ser-7 (phosphoserine transaminase) in Neurospora crassa

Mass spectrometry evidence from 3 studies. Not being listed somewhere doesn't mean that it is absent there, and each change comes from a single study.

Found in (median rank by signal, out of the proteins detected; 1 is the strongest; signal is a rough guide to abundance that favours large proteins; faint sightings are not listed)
- cultured cells  rank 310 of 3200 (2 studies, 240 to 390)
- mycelium  rank 380 of 3600 (1 study)
- conidia  rank 740 of 3600 (1 study)